# Glia maturation factor beta (Gmfb) in Mus musculus [Q9CQI3] (entries 1 to 209 of 418)

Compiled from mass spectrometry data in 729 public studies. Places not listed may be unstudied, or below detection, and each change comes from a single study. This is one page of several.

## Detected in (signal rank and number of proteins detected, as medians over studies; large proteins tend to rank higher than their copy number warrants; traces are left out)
* cortical GFP-negative cells	rank 110 of 3900 (2 studies, 76 to 140)
* sciatic nerve	rank 290 of 3900 (4 studies, 120 to 1100)
* kidney glomerulus	rank 450 of 8800 (1 study)
* midbrain	rank 370 of 5100 (1 study)
* cancer-associated fibroblasts	rank 410 of 5500 (1 study)
* peripheral nerve	rank 300 of 2900 (1 study)
* microglia	rank 450 of 6000 (9 studies, middle half 410 to 590)
* spinal cord macrophages	rank 590 of 8400 (1 study)
* hippocampal CA pyramidal cell layer	rank 400 of 3800 (1 study)
* round spermatids	rank 520 of 6100 (2 studies, 480 to 560)
* cortex	rank 440 of 4200 (3 studies, 310 to 740)
* frontal cortex	rank 460 of 4200 (3 studies, 72 to 650)
* dentate gyrus granule cell layer	rank 440 of 3700 (1 study)
* renal proximal tubule cells	rank 320 of 2000 (1 study)
* hematopoietic progenitor cells	rank 660 of 6600 (1 study)
* bone marrow-derived macrophages (Mus musculus with Mycobacterium avium)	rank 380 of 2100 (1 study)
* Pfa1 cells	rank 540 of 4100 (1 study)
* neuroblastoma tumor	rank 810 of 8200 (2 studies, 790 to 830)
* spermatocytes	rank 760 of 7000 (1 study)
* mast cells	rank 760 of 6600 (1 study)
* cardiac outflow tract	rank 750 of 6200 (1 study)
* Hoxb8-derived macrophages	rank 680 of 5100 (2 studies, 560 to 810)
* hippocampus	rank 620 of 4100 (44 studies, middle half 490 to 840)
* gonadal white adipocytes	rank 840 of 7600 (1 study)
* striatum	rank 660 of 4700 (11 studies, middle half 570 to 890)
* astrocytes	rank 800 of 6800 (2 studies, 620 to 980)
* cortico-hippocampal neurons	rank 600 of 3800 (1 study)
* preMegE bone marrow progenitors	rank 640 of 4200 (1 study)
* brainstem	rank 700 of 5000 (2 studies, 520 to 870)
* thymus	rank 880 of 7800 (3 studies, 860 to 1100)
* pericytes	rank 710 of 5000 (1 study)
* bEnd.3 cells	rank 740 of 5300 (2 studies, 430 to 1000)
* testis	rank 730 of 5200 (9 studies, middle half 490 to 870)
* spinal cord	rank 600 of 3300 (5 studies, 300 to 800)
* activated splenocytes	rank 760 of 5000 (1 study)
* preosteoclasts	rank 790 of 5600 (1 study)
* GT1-7 cells	rank 650 of 3700 (1 study)
* macrophages	rank 800 of 5500 (2 studies, 670 to 930)
* kidney tubules	rank 850 of 6100 (2 studies, 840 to 850)
* naive CD8+ T cells	rank 750 of 4700 (2 studies, 290 to 1200)
* primary neurons	rank 1100 of 9200 (1 study)
* somatosensory cortex	rank 180 of 250 (1 study)
* olfactory bulb	rank 680 of 3600 (3 studies, 650 to 720)
* femur	rank 690 of 3700 (2 studies, 320 to 1100)
* brain	rank 780 of 4700 (44 studies, middle half 630 to 1400)
* Hepa 1-6 cells	rank 900 of 6100 (2 studies, 670 to 1100)
* E0771 cells	rank 900 of 6000 (1 study)
* lung	rank 860 of 5400 (20 studies, middle half 600 to 1400)
* cortical projection neurons	rank 450 of 1400 (1 study)
* muscle-tendon junction	rank 710 of 3400 (1 study)
* hypothalamus	rank 780 of 3900 (9 studies, middle half 560 to 1400)
* forebrain	rank 850 of 4700 (2 studies, 360 to 1300)
* embryonic cerebral cortex	rank 970 of 6200 (2 studies, 860 to 1100)
* T cells	rank 970 of 6100 (3 studies, 650 to 2700)
* preCFU-E bone marrow progenitors	rank 830 of 4400 (1 study)
* dorsal root ganglion	rank 1100 of 7900 (3 studies, 1000 to 1700)
* cerebral cortex	rank 870 of 4800 (14 studies, middle half 650 to 1300)
* cortical neurons	rank 940 of 5500 (7 studies, 660 to 1300)
* cochlea	rank 460 of 1300 (1 study)
* spermatogonia	rank 1000 of 5900 (2 studies, 950 to 1100)
* bone marrow-derived macrophages	rank 780 of 3600 (13 studies, middle half 490 to 1700)
* neocortex	rank 940 of 5100 (1 study)
* motor cortex	rank 600 of 2100 (1 study)
* hippocampal neurons	rank 1100 of 7300 (2 studies, 330 to 1900)
* subcutaneous white adipose tissue	rank 1000 of 5900 (2 studies, 890 to 1100)
* BV-2 cells	rank 1000 of 6000 (5 studies, 940 to 2700)
* forearm bone	rank 1100 of 6400 (1 study)
* dentate gyrus	rank 820 of 3800 (2 studies, 710 to 930)
* visceral adipose tissue	rank 1100 of 6300 (2 studies, 920 to 1200)
* nucleus accumbens	rank 580 of 1900 (3 studies, 550 to 760)
* somites	rank 1200 of 7500 (1 study)
* γδT17 cells	rank 1100 of 6100 (1 study)
* alveolar macrophages	rank 870 of 4000 (1 study)
* bone marrow	rank 1200 of 7600 (2 studies, 1100 to 1300)
* skin fibroblasts	rank 1000 of 5400 (1 study)
* tenocytes	rank 1100 of 6200 (1 study)
* anterior presomitic mesoderm	rank 1200 of 7500 (1 study)
* cortical cultures	rank 720 of 2700 (2 studies, 490 to 950)
* CD8+ T cells	rank 1100 of 6500 (13 studies, middle half 860 to 2000)
* LM3 cells	rank 1100 of 5800 (1 study)
* reticulocytes	rank 620 of 1900 (1 study)
* epididymal white adipose tissue	rank 960 of 4600 (4 studies, 690 to 1400)
* brain endothelial cells	rank 920 of 4300 (5 studies, 680 to 1400)
* granulosa cells	rank 800 of 3200 (1 study)
* cerebellum	rank 850 of 3600 (11 studies, middle half 690 to 960)
* tendon	rank 860 of 3600 (1 study)
* CD4+ T cells	rank 1200 of 6600 (8 studies, middle half 930 to 1500)
* caudate putamen	rank 550 of 1500 (1 study)
* tear fluid	rank 520 of 1300 (2 studies, 310 to 740)
* RAW264.7 cells	rank 1000 of 4900 (5 studies, 440 to 1800)
* suprachiasmatic nucleus	rank 570 of 1500 (1 study)
* pluripotent stem cells	rank 1200 of 7000 (1 study)
* medial prefrontal cortex	rank 720 of 2400 (1 study)
* pelvis	rank 1200 of 6100 (1 study)
* peritoneal macrophages	rank 1200 of 6800 (1 study)
* cultured microglia	rank 1300 of 7000 (1 study)
* corpus callosum	rank 1100 of 5100 (2 studies, 960 to 1200)
* ovary	rank 1300 of 6900 (2 studies, 1200 to 1300)
* immortalized bone marrow-derived macrophages	rank 950 of 3900 (4 studies, 650 to 1800)
* lung fibroblasts	rank 1300 of 7100 (1 study)
* medial forebrain bundle	rank 580 of 1500 (1 study)
* neural stem cells	rank 900 of 3600 (4 studies, 680 to 1300)
* calvarial osteoblasts	rank 1100 of 4800 (1 study)
* spleen	rank 1200 of 6100 (13 studies, middle half 1100 to 1600)
* mixed forebrain culture	rank 900 of 3300 (1 study)
* thalamus	rank 1100 of 5200 (2 studies, 620 to 1600)
* subcutaneous adipose tissue	rank 1200 of 6200 (2 studies, 1000 to 1500)
* monocytic MDSCs	rank 690 of 1900 (1 study)
* head	rank 1200 of 5800 (1 study)
* cardiac endothelial cells	rank 740 of 2100 (1 study)
* posterior presomitic mesoderm	rank 1400 of 7400 (1 study)
* mammary tumor cells	rank 840 of 2800 (2 studies, 830 to 860)
* iKras PDAC cells	rank 1200 of 5100 (1 study)
* lens	rank 910 of 3100 (2 studies, 820 to 990)
* gonadal adipose tissue	rank 1300 of 6400 (1 study)
* 3T3-L1 adipocytes	rank 890 of 3000 (1 study)
* lens fiber cells	rank 790 of 2300 (1 study)
* forebrain excitatory neurons	rank 1100 of 4700 (1 study)
* osteoclasts	rank 970 of 3400 (1 study)
* induced regulatory T cells	rank 1000 of 3800 (1 study)
* cortical cultures (Mus musculus with Human alphaherpesvirus 1)	rank 1100 of 4100 (1 study)
* prostate	rank 940 of 3100 (2 studies, 900 to 970)
* ventral mesencephalon	rank 650 of 1500 (1 study)
* AML cells	rank 1300 of 5600 (1 study)
* KPK cells	rank 1000 of 3700 (1 study)
* pancreatic epithelial cells	rank 1300 of 5400 (1 study)
* prefrontal cortex	rank 1300 of 5600 (4 studies, 1000 to 2100)
* cytotoxic T cells	rank 1400 of 6600 (5 studies, 1100 to 1600)
* immortalized macrophages	rank 1200 of 4900 (1 study)
* RAW264.7 cells (Mus musculus with Streptococcus suis)	rank 930 of 2800 (1 study)
* retina	rank 1200 of 4500 (11 studies, middle half 1100 to 1500)
* spleen T cells	rank 1000 of 3300 (1 study)
* LSK hematopoietic stem and progenitor cells	rank 690 of 1500 (1 study)
* small cell lung cancer cells	rank 1300 of 5700 (1 study)
* blood progenitor cells	rank 1600 of 8300 (1 study)
* activated B cells	rank 1600 of 7800 (2 studies)
* natural killer cells	rank 1200 of 4600 (2 studies, 470 to 2000)
* adipose tissue	rank 1500 of 6500 (1 study)
* C2C12 myotubes	rank 1100 of 3800 (3 studies, 600 to 3700)
* 1-cell embryo	rank 930 of 2500 (1 study)
* AML12 cells	rank 1200 of 3900 (2 studies, 1000 to 1300)
* spinal cord stem cell cultures	rank 1300 of 4900 (1 study)
* ventral tegmental area	rank 1100 of 3200 (1 study)
* pre-B cells	rank 1000 of 3000 (2 studies, 910 to 1200)
* neural retina	rank 1500 of 6200 (2 studies, 1200 to 1800)
* T-cell blasts	rank 1200 of 4100 (1 study)
* kidney	rank 1400 of 5100 (24 studies, middle half 1200 to 1800)
* pancreatic cancer cells	rank 1600 of 7100 (1 study)
* glomerulus	rank 1200 of 4200 (5 studies, 160 to 1500)
* dorsal root ganglion macrophages	rank 820 of 1900 (1 study)
* blastocyst	rank 1300 of 4300 (4 studies, 710 to 2800)
* Ba/F3 cells	rank 1400 of 4900 (3 studies, 1200 to 1600)
* leukemia stem cells	rank 1500 of 6100 (2 studies, 1200 to 1900)
* bronchoalveolar lavage fluid	rank 850 of 1900 (2 studies, 740 to 960)
* calvaria	rank 1300 of 4600 (1 study)
* RIL-175 cells	rank 860 of 1900 (1 study)
* reprogrammed hepatocytes	rank 1200 of 3800 (1 study)
* cerebrospinal fluid	rank 860 of 1900 (4 studies, 640 to 1000)
* large intestine	rank 1700 of 7300 (1 study)
* embryonic fibroblasts	rank 1400 of 4800 (26 studies, middle half 1200 to 1600)
* sublingual gland	rank 1200 of 3900 (1 study)
* MutuDC cells	rank 1600 of 6400 (1 study)
* right atrium	rank 1500 of 5500 (1 study)
* left atrium	rank 1500 of 5500 (1 study)
* Hoxb8-derived neutrophils	rank 1300 of 3900 (1 study)
* activated T cells	rank 980 of 2300 (1 study)
* colon (Mus musculus with Citrobacter rodentium)	rank 1400 of 4700 (1 study)
* glomerular endothelial cells	rank 1300 of 4000 (1 study)
* intestine	rank 1800 of 7600 (3 studies, 850 to 2300)
* skin	rank 1100 of 2700 (3 studies, 910 to 1400)
* NIH-3T3 cells	rank 1400 of 4900 (5 studies, 530 to 2600)
* neural progenitor cells	rank 1000 of 2400 (3 studies, 670 to 1000)
* hippocampal slice culture	rank 880 of 1800 (1 study)
* blood plasma	rank 1000 of 2400 (1 study)
* cecum	rank 1400 of 4200 (1 study)
* pancreatic islets	rank 1600 of 5700 (6 studies, 850 to 3500)
* bone marrow neutrophils	rank 1300 of 4000 (3 studies, 1100 to 2200)
* C2C12 cells	rank 1800 of 7200 (1 study)
* ear dermis	rank 950 of 2000 (1 study)
* soleus muscle	rank 1400 of 4500 (6 studies, 890 to 2100)
* sperm	rank 1500 of 4600 (2 studies, 1200 to 1700)
* BMA3.1A7 cells	rank 1600 of 5500 (1 study)
* full-grown oocytes	rank 1000 of 2200 (1 study)
* skeletal muscle	rank 1300 of 3500 (14 studies, middle half 1200 to 1800)
* Hoxb8 progenitor cells	rank 1500 of 4800 (1 study)
* 4-cell embryo	rank 1300 of 3600 (2 studies, 960 to 1700)
* splenic red pulp macrophages	rank 1800 of 6400 (1 study)
* retinal progenitor cells	rank 1500 of 4700 (1 study)
* oocytes	rank 1400 of 3600 (4 studies, 1000 to 1900)
* primary hepatocytes	rank 1600 of 4900 (2 studies, 1300 to 1900)
* bone marrow pro/pre-B cells	rank 1500 of 4200 (1 study)
* brown adipose tissue	rank 1300 of 3300 (11 studies, middle half 1100 to 1500)
* kidney (Mus musculus with Mouse kidney parvovirus)	rank 1000 of 2100 (1 study)
* colonic mucus	rank 890 of 1500 (1 study)
* back skin	rank 1400 of 3600 (1 study)
* bone marrow monocytes	rank 1500 of 4100 (1 study)
* rectus femoris muscle	rank 1200 of 2700 (1 study)
* mesangial cells	rank 1400 of 3500 (1 study)
* Th17 cells	rank 1300 of 3100 (1 study)
* colon	rank 1400 of 3700 (10 studies, middle half 1300 to 1600)
* 2-cell embryo	rank 1000 of 1800 (2 studies, 980 to 1000)
* right ventricle	rank 1700 of 5000 (2 studies, 1300 to 2000)
* stomach	rank 2100 of 7700 (3 studies, 1600 to 2400)
* peritoneal exudate cells	rank 1600 of 4700 (1 study)
* liver endothelial cells	rank 1500 of 4100 (1 study)
* hematopoietic stem cells	rank 1700 of 5100 (2 studies, 680 to 2700)
* small intestine	rank 1900 of 6000 (2 studies, 1500 to 2200)
* urine	rank 1100 of 2000 (1 study)
* splenic CD4+ T cells	rank 1000 of 1700 (1 study)